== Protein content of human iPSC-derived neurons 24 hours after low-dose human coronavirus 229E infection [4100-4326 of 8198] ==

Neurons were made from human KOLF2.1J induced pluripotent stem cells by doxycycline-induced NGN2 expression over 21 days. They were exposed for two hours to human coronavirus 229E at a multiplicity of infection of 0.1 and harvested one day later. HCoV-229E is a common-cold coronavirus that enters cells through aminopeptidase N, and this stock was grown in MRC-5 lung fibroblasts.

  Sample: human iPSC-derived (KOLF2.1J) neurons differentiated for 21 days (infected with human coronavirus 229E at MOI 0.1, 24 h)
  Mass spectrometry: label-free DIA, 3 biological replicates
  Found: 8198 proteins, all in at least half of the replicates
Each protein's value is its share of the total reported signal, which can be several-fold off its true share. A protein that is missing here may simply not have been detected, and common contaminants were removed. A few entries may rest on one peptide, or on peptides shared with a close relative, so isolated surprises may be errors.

POLR2L (DNA-directed RNA polymerases I, II, and III subunit RPABC5) [P62875]: 15 ppm; CAST (Calpastatin) [P20810]: 15 ppm; PHC2 (Polyhomeotic-like protein 2) [Q8IXK0]: 15 ppm; MSH3 (DNA mismatch repair protein Msh3) [P20585]: 15 ppm; SAA4 (Serum amyloid A-4 protein) [P35542]: 15 ppm; ERGIC2 (Endoplasmic reticulum-Golgi intermediate compartment protein 2) [Q96RQ1]: 15 ppm; LZTS1 (Leucine zipper putative tumor suppressor 1) [Q9Y250]: 15 ppm; AK5 (Adenylate kinase isoenzyme 5) [Q9Y6K8]: 15 ppm; ADCY9 (Adenylate cyclase type 9) [O60503]: 15 ppm; ANKRD13B/ANKRD13D (Ankyrin repeat domain-containing protein 13B) [Q86YJ7]: 15 ppm; STXBP3 (Syntaxin-binding protein 3) [O00186]: 15 ppm; SDHD (Succinate dehydrogenase [ubiquinone] cytochrome b small subunit, mitochondrial) [O14521]: 15 ppm; DDX20 (Probable ATP-dependent RNA helicase DDX20) [Q9UHI6]: 15 ppm.
PTGR2 (Prostaglandin reductase 2) [Q8N8N7]: 15 ppm; GPRIN3 (G protein-regulated inducer of neurite outgrowth 3) [Q6ZVF9]: 15 ppm; BTAF1 (TATA-binding protein-associated factor 172) [O14981]: 15 ppm; ASCC1 (Activating signal cointegrator 1 complex subunit 1) [Q8N9N2]: 15 ppm; BLTP3A (Bridge-like lipid transfer protein family member 3A) [Q6BDS2]: 15 ppm; SLC35F1 (Solute carrier family 35 member F1) [Q5T1Q4]: 15 ppm; LTN1 (E3 ubiquitin-protein ligase listerin) [O94822]: 15 ppm; SYNJ2BP (Synaptojanin-2-binding protein) [P57105]: 15 ppm; SMDT1 (Essential MCU regulator, mitochondrial) [Q9H4I9]: 15 ppm; DCK (Deoxycytidine kinase) [P27707]: 15 ppm; RSBN1 (Lysine-specific demethylase 9) [Q5VWQ0]: 15 ppm; PRORP (Mitochondrial ribonuclease P catalytic subunit) [O15091]: 15 ppm; NPR2 (Atrial natriuretic peptide receptor 2) [P20594]: 15 ppm.
STK25 (Serine/threonine-protein kinase 25) [O00506]: 15 ppm; TBK1 (Serine/threonine-protein kinase TBK1) [Q9UHD2]: 15 ppm; ITCH (E3 ubiquitin-protein ligase Itchy homolog) [Q96J02]: 15 ppm; EXOSC9 (Exosome complex component RRP45) [Q06265]: 15 ppm; MRTFA (Myocardin-related transcription factor A) [Q969V6]: 15 ppm; ABCC1 (Multidrug resistance-associated protein 1) [P33527]: 15 ppm; FUNDC1 (FUN14 domain-containing protein 1) [Q8IVP5]: 15 ppm; MAP3K7 (Mitogen-activated protein kinase kinase kinase 7) [O43318]: 15 ppm; BCL2L1 (Bcl-2-like protein 1) [Q07817]: 15 ppm; DHRS13 (Dehydrogenase/reductase SDR family member 13) [Q6UX07]: 15 ppm; SLC25A29 (Mitochondrial basic amino acids transporter) [Q8N8R3]: 15 ppm; LHPP (Phospholysine phosphohistidine inorganic pyrophosphate phosphatase) [Q9H008]: 15 ppm; NOP10 (H/ACA ribonucleoprotein complex subunit 3) [Q9NPE3]: 15 ppm.
VIRMA (Protein virilizer homolog) [Q69YN4]: 15 ppm; LHFPL2 (LHFPL tetraspan subfamily member 2 protein) [Q6ZUX7]: 15 ppm; GRIA3 (Glutamate receptor 3) [P42263]: 15 ppm; DDHD1 (Phospholipase DDHD1) [Q8NEL9]: 15 ppm; PDCD11 (Protein RRP5 homolog) [Q14690]: 15 ppm; CDC123 (Translation initiation factor eIF2 assembly protein) [O75794]: 15 ppm; AK4 (Adenylate kinase 4, mitochondrial) [P27144]: 15 ppm; MAZ (Myc-associated zinc finger protein) [P56270]: 15 ppm; WRNIP1 (ATPase WRNIP1) [Q96S55]: 15 ppm; PIN4 (Peptidyl-prolyl cis-trans isomerase NIMA-interacting 4) [Q9Y237]: 15 ppm; ICA1/ICA1L (Islet cell autoantigen 1) [Q05084]: 15 ppm; SLC1A1 (Excitatory amino acid transporter 3) [P43005]: 15 ppm; FUT8 (Alpha-(1,6)-fucosyltransferase) [Q9BYC5]: 15 ppm.
CREB1/ATF1 (Cyclic AMP-responsive element-binding protein 1) [P16220]: 15 ppm; DHRS11 (Dehydrogenase/reductase SDR family member 11) [Q6UWP2]: 15 ppm; FAR2 (Fatty acyl-CoA reductase 2) [Q96K12]: 15 ppm; ATP7A (Copper-transporting ATPase 1) [Q04656]: 15 ppm; MT-ND3 (NADH-ubiquinone oxidoreductase chain 3) [P03897]: 15 ppm; GRIK2 (Glutamate receptor ionotropic, kainate 2) [Q13002]: 15 ppm; APC2 (Adenomatous polyposis coli protein 2) [O95996]: 15 ppm; MICU3 (Calcium uptake protein 3, mitochondrial) [Q86XE3]: 15 ppm; MT-CYB (Cytochrome b) [P00156]: 15 ppm; NUMB (Protein numb homolog) [P49757]: 15 ppm; FKBP9 (Peptidyl-prolyl cis-trans isomerase FKBP9) [O95302]: 15 ppm; FCHSD1 (F-BAR and double SH3 domains protein 1) [Q86WN1]: 14 ppm; C1orf198 (Uncharacterized protein C1orf198) [Q9H425]: 14 ppm.
CHRNB2 (Neuronal acetylcholine receptor subunit beta-2) [P17787]: 14 ppm; RPAP1 (RNA polymerase II-associated protein 1) [Q9BWH6]: 14 ppm; LYPLAL1 (Lysophospholipase-like protein 1) [Q5VWZ2]: 14 ppm; RGS17 (Regulator of G-protein signaling 17) [Q9UGC6]: 14 ppm; IBA57 (Iron-sulfur cluster assembly factor IBA57, mitochondrial) [Q5T440]: 14 ppm; ABL1/ABL2 (Tyrosine-protein kinase ABL1) [P00519]: 14 ppm; BRK1 (Protein BRICK1) [Q8WUW1]: 14 ppm; THOC6 (THO complex subunit 6) [Q86W42]: 14 ppm; FNDC3A (Fibronectin type-III domain-containing protein 3A) [Q9Y2H6]: 14 ppm; RCHY1 (RING finger and CHY zinc finger domain-containing protein 1) [Q96PM5]: 14 ppm; WDSUB1 (WD repeat, SAM and U-box domain-containing protein 1) [Q8N9V3]: 14 ppm; SMNDC1 (Survival of motor neuron-related-splicing factor 30) [O75940]: 14 ppm; RALGPS2 (Ras-specific guanine nucleotide-releasing factor RalGPS2) [Q86X27]: 14 ppm.
NPC1 (NPC intracellular cholesterol transporter 1) [O15118]: 14 ppm; SLC12A9 (Solute carrier family 12 member 9) [Q9BXP2]: 14 ppm; SAT2 (Thialysine N-epsilon-acetyltransferase) [Q96F10]: 14 ppm; CNOT11 (CCR4-NOT transcription complex subunit 11) [Q9UKZ1]: 14 ppm; LIMA1 (LIM domain and actin-binding protein 1) [Q9UHB6]: 14 ppm; RGS3 (Regulator of G-protein signaling 3) [P49796]: 14 ppm; LRFN3 (Leucine-rich repeat and fibronectin type-III domain-containing protein 3) [Q9BTN0]: 14 ppm; CDC42BPA (Serine/threonine-protein kinase MRCK alpha) [Q5VT25]: 14 ppm; FIG4 (Polyphosphoinositide phosphatase) [Q92562]: 14 ppm; PON1 (Serum paraoxonase/arylesterase 1) [P27169]: 14 ppm; PPP1R3D (Protein phosphatase 1 regulatory subunit 3D) [O95685]: 14 ppm; NOL4L (Nucleolar protein 4-like) [Q96MY1]: 14 ppm; MSTO1 (Protein misato homolog 1) [Q9BUK6]: 14 ppm.
FBXW9 (F-box/WD repeat-containing protein 9) [Q5XUX1]: 14 ppm; ADCY8 (Adenylate cyclase type 8) [P40145]: 14 ppm; ATRN (Attractin) [O75882]: 14 ppm; PHKB (Phosphorylase b kinase regulatory subunit beta) [Q93100]: 14 ppm; NCOA7 (Nuclear receptor coactivator 7) [Q8NI08]: 14 ppm; ACSF3 (Malonate--CoA ligase ACSF3, mitochondrial) [Q4G176]: 14 ppm; CPPED1 (Serine/threonine-protein phosphatase CPPED1) [Q9BRF8]: 14 ppm; DDX50 (ATP-dependent RNA helicase DDX50) [Q9BQ39]: 14 ppm; RNF114 (E3 ubiquitin-protein ligase RNF114) [Q9Y508]: 14 ppm; ZNF598 (E3 ubiquitin-protein ligase ZNF598) [Q86UK7]: 14 ppm; STX16 (Syntaxin-16) [O14662]: 14 ppm; RGS7 (Regulator of G-protein signaling 7) [P49802]: 14 ppm; ANO8 (Anoctamin-8) [Q9HCE9]: 14 ppm.
FTSJ3 (pre-rRNA 2'-O-ribose RNA methyltransferase FTSJ3) [Q8IY81]: 14 ppm; PLEKHJ1 (Pleckstrin homology domain-containing family J member 1) [Q9NW61]: 14 ppm; TRAF3 (TNF receptor-associated factor 3) [Q13114]: 14 ppm; SLC41A3 (Solute carrier family 41 member 3) [Q96GZ6]: 14 ppm; LRRC8D (Volume-regulated anion channel subunit LRRC8D) [Q7L1W4]: 14 ppm; HSP90AB3P (Putative heat shock protein HSP 90-beta-3) [Q58FF7]: 14 ppm; FHIT (Bis(5'-adenosyl)-triphosphatase) [P49789]: 14 ppm; SENP3 (Sentrin-specific protease 3) [Q9H4L4]: 14 ppm; APBA2 (Amyloid-beta A4 precursor protein-binding family A member 2) [Q99767]: 14 ppm; USP35 (Ubiquitin carboxyl-terminal hydrolase 35) [Q9P2H5]: 14 ppm; AQR (RNA helicase aquarius) [O60306]: 14 ppm; DDX27 (Probable ATP-dependent RNA helicase DDX27) [Q96GQ7]: 14 ppm; TRIM21 (E3 ubiquitin-protein ligase TRIM21) [P19474]: 14 ppm.
ARHGAP33 (Rho GTPase-activating protein 33) [O14559]: 14 ppm; PGS1 (CDP-diacylglycerol--glycerol-3-phosphate 3-phosphatidyltransferase, mitochondrial) [Q32NB8]: 14 ppm; MCAT (Malonyl-CoA-acyl carrier protein transacylase, mitochondrial) [Q8IVS2]: 14 ppm; SLIT2 (Slit homolog 2 protein) [O94813]: 14 ppm; SLC30A7 (Zinc transporter 7) [Q8NEW0]: 14 ppm; PHACTR1 (Phosphatase and actin regulator 1) [Q9C0D0]: 14 ppm; MTHFR (Methylenetetrahydrofolate reductase (NADPH)) [P42898]: 14 ppm; SSH2 (Protein phosphatase Slingshot homolog 2) [Q76I76]: 14 ppm; MORF4L1 (Mortality factor 4-like protein 1) [Q9UBU8]: 14 ppm; BCCIP (BRCA2 and CDKN1A-interacting protein) [Q9P287]: 14 ppm; EIF1AY (Eukaryotic translation initiation factor 1A, Y-chromosomal) [O14602]: 14 ppm; XRN1 (5'-3' exoribonuclease 1) [Q8IZH2]: 14 ppm; TMCC1 (Transmembrane and coiled-coil domains protein 1) [O94876]: 14 ppm.
DMAP1 (DNA methyltransferase 1-associated protein 1) [Q9NPF5]: 14 ppm; OSBPL10 (Oxysterol-binding protein-related protein 10) [Q9BXB5]: 14 ppm; DERA (Deoxyribose-phosphate aldolase) [Q9Y315]: 14 ppm; LRCH1 (Leucine-rich repeat and calponin homology domain-containing protein 1) [Q9Y2L9]: 14 ppm; FAM210B (Protein FAM210B, mitochondrial) [Q96KR6]: 14 ppm; TMTC3 (Protein O-mannosyl-transferase TMTC3) [Q6ZXV5]: 14 ppm; NEFH (Neurofilament heavy polypeptide) [P12036]: 14 ppm; SELENBP1 (Methanethiol oxidase) [Q13228]: 14 ppm; ACBD6 (Acyl-CoA-binding domain-containing protein 6) [Q9BR61]: 14 ppm; FBXW2 (F-box/WD repeat-containing protein 2) [Q9UKT8]: 14 ppm; TRMT5 (tRNA (guanine(37)-N(1))-methyltransferase) [Q32P41]: 14 ppm; PNKP (Bifunctional polynucleotide phosphatase/kinase) [Q96T60]: 14 ppm; FASTKD5 (FAST kinase domain-containing protein 5, mitochondrial) [Q7L8L6]: 14 ppm.
UBR3 (E3 ubiquitin-protein ligase UBR3) [Q6ZT12]: 14 ppm; ATP13A2 (Polyamine-transporting ATPase 13A2) [Q9NQ11]: 14 ppm; EXOSC6 (Exosome complex component MTR3) [Q5RKV6]: 14 ppm; MIOS (GATOR2 complex protein MIOS) [Q9NXC5]: 14 ppm; SNX29 (Sorting nexin-29) [Q8TEQ0]: 14 ppm; TSPAN9 (Tetraspanin-9) [O75954]: 14 ppm; KCTD7 (BTB/POZ domain-containing protein KCTD7) [Q96MP8]: 14 ppm; DENND4B (DENN domain-containing protein 4B) [O75064]: 14 ppm; COQ5 (2-methoxy-6-polyprenyl-1,4-benzoquinol methylase, mitochondrial) [Q5HYK3]: 14 ppm; TLE5 (TLE family member 5) [Q08117]: 14 ppm; PANK3/PANK2 (Pantothenate kinase 3) [Q9H999]: 14 ppm; ARFIP2 (Arfaptin-2) [P53365]: 14 ppm; CTCF (Transcriptional repressor CTCF) [P49711]: 14 ppm.
GRAMD4 (GRAM domain-containing protein 4) [Q6IC98]: 14 ppm; ENGASE (Cytosolic endo-beta-N-acetylglucosaminidase) [Q8NFI3]: 14 ppm; MTMR3 (Phosphatidylinositol-3,5-bisphosphate 3-phosphatase MTMR3) [Q13615]: 14 ppm; NR6A1 (Nuclear receptor subfamily 6 group A member 1) [Q15406]: 14 ppm; BMS1 (Ribosome biogenesis protein BMS1 homolog) [Q14692]: 14 ppm; DLG1 (Disks large homolog 1) [Q12959]: 14 ppm; TGFBR1 (TGF-beta receptor type-1) [P36897]: 14 ppm; PCID2 (PCI domain-containing protein 2) [Q5JVF3]: 14 ppm; UQCRH (Cytochrome b-c1 complex subunit 6, mitochondrial) [P07919]: 14 ppm; RAB15 (Ras-related protein Rab-15) [P59190]: 14 ppm; BRINP3 (BMP/retinoic acid-inducible neural-specific protein 3) [Q76B58]: 14 ppm; TSPAN14 (Tetraspanin-14) [Q8NG11]: 14 ppm; TSR2 (Pre-rRNA-processing protein TSR2 homolog) [Q969E8]: 14 ppm, found in 2 of 3.
SEPTIN4 (Septin-4) [O43236]: 14 ppm; RCL1 (RNA 3'-terminal phosphate cyclase-like protein) [Q9Y2P8]: 14 ppm; FAM120A (Constitutive coactivator of PPAR-gamma-like protein 1) [Q9NZB2]: 14 ppm; LDB3 (LIM domain-binding protein 3) [O75112]: 14 ppm; PHOX2A/PHOX2B (Paired mesoderm homeobox protein 2A) [O14813]: 14 ppm; SLC16A3 (Monocarboxylate transporter 4) [O15427]: 14 ppm; SNTB2 (Beta-2-syntrophin) [Q13425]: 14 ppm; CPEB2 (Cytoplasmic polyadenylation element-binding protein 2) [Q7Z5Q1]: 14 ppm; LIMK2 (LIM domain kinase 2) [P53671]: 14 ppm; SUPT4H1 (Transcription elongation factor SPT4) [P63272]: 14 ppm, found in 2 of 3; DBR1 (Lariat debranching enzyme) [Q9UK59]: 14 ppm; TXN2 (Thioredoxin, mitochondrial) [Q99757]: 14 ppm; FBXL19 (F-box/LRR-repeat protein 19) [Q6PCT2]: 14 ppm.
BIRC6 (Dual E2 ubiquitin-conjugating enzyme/E3 ubiquitin-protein ligase BIRC6) [Q9NR09]: 14 ppm; TUBGCP2 (Gamma-tubulin complex component 2) [Q9BSJ2]: 14 ppm; GLIPR2 (Golgi-associated plant pathogenesis-related protein 1) [Q9H4G4]: 14 ppm; MAN2B1 (Lysosomal alpha-mannosidase) [O00754]: 14 ppm; COL26A1 (Collagen alpha-1(XXVI) chain) [Q96A83]: 14 ppm; DEGS1 (Sphingolipid delta(4)-desaturase DES1) [O15121]: 14 ppm; CDK5RAP3 (CDK5 regulatory subunit-associated protein 3) [Q96JB5]: 14 ppm; CRADD (Death domain-containing protein CRADD) [P78560]: 14 ppm; TBC1D5 (TBC1 domain family member 5) [Q92609]: 14 ppm; ANKIB1 (Ankyrin repeat and IBR domain-containing protein 1) [Q9P2G1]: 14 ppm; NOP9 (Nucleolar protein 9) [Q86U38]: 14 ppm; LARP7 (La-related protein 7) [Q4G0J3]: 14 ppm; TRIM67/TRIM9 (Tripartite motif-containing protein 67) [Q6ZTA4]: 14 ppm.
NSA2 (Ribosome biogenesis protein NSA2 homolog) [O95478]: 14 ppm; EPHA5/EPHB4/EPHA8 (Ephrin type-A receptor 5) [P54756]: 14 ppm; DUSP23 (Dual specificity protein phosphatase 23) [Q9BVJ7]: 14 ppm; BRI3BP (BRI3-binding protein) [Q8WY22]: 14 ppm; MACO1 (Macoilin) [Q8N5G2]: 14 ppm; FAM91A1 (Protein FAM91A1) [Q658Y4]: 14 ppm; NUP58 (Nucleoporin p58/p45) [Q9BVL2]: 14 ppm; RBFA (Putative ribosome-binding factor A, mitochondrial) [Q8N0V3]: 14 ppm; TIMM29 (Mitochondrial import inner membrane translocase subunit Tim29) [Q9BSF4]: 14 ppm; PYCR3 (Pyrroline-5-carboxylate reductase 3) [Q53H96]: 14 ppm; CELF5 (CUGBP Elav-like family member 5) [Q8N6W0]: 14 ppm; RGL2 (Ral guanine nucleotide dissociation stimulator-like 2) [O15211]: 14 ppm; CHD7 (Chromodomain-helicase-DNA-binding protein 7) [Q9P2D1]: 14 ppm.
PGAP4 (GPI-N-acetylgalactosamine transferase PGAP4) [Q9BRR3]: 14 ppm; POLG (DNA polymerase subunit gamma-1) [P54098]: 14 ppm; PBX2/PBX3/PBX1 (Pre-B-cell leukemia transcription factor 2) [P40425]: 14 ppm; HEXIM1 (Protein HEXIM1) [O94992]: 14 ppm; PLOD1 (Procollagen-lysine,2-oxoglutarate 5-dioxygenase 1) [Q02809]: 14 ppm; ZYG11B (Protein zyg-11 homolog B) [Q9C0D3]: 14 ppm; TRIP4 (Activating signal cointegrator 1) [Q15650]: 14 ppm; TMED1 (Transmembrane emp24 domain-containing protein 1) [Q13445]: 14 ppm; CACNG4 (Voltage-dependent calcium channel gamma-4 subunit) [Q9UBN1]: 14 ppm; ARHGAP23 (Rho GTPase-activating protein 23) [Q9P227]: 14 ppm; COIL (Coilin) [P38432]: 14 ppm; SPINT2 (Kunitz-type protease inhibitor 2) [O43291]: 14 ppm; ZNF768 (Zinc finger protein 768) [Q9H5H4]: 14 ppm.
TMEM120A (Transmembrane protein 120A) [Q9BXJ8]: 13 ppm; FXYD6 (FXYD domain-containing ion transport regulator 6) [Q9H0Q3]: 13 ppm; TIMM21 (Mitochondrial import inner membrane translocase subunit Tim21) [Q9BVV7]: 13 ppm; FARS2 (Phenylalanine--tRNA ligase, mitochondrial) [O95363]: 13 ppm; ZNF280D (Zinc finger protein 280D) [Q6N043]: 13 ppm; MIEF1 (Mitochondrial dynamics protein MIEF1) [Q9NQG6]: 13 ppm.